Trypanosoma cruzi C4B63_220g13 (Peptidyl-prolyl cis-trans isomerase) [A0A2V2UJR7]

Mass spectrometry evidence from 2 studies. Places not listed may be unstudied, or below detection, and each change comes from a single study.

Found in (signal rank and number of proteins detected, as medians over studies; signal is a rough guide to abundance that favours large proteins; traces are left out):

  cultured cells — rank 1200 of 3200 (1 study)

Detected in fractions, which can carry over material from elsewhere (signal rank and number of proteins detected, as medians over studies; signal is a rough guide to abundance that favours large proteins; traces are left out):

  cultured cells, soluble fraction — rank 520 of 2000 (1 study)

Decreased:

  Trypanosoma cruzi Sylvio X10 metacyclic trypomastigotes purified from culture vs Trypanosoma cruzi Sylvio X10 epimastigotes from axenic culture | metacyclic trypomastigotes vs epimastigotes | 2.6x (n=4)
  Trypanosoma cruzi Sylvio X10 amastigotes purified from infected H9-C2 cardiomyocyte cultures vs Trypanosoma cruzi Sylvio X10 epimastigotes from axenic culture | amastigotes vs epimastigotes | 2.7x (n=4)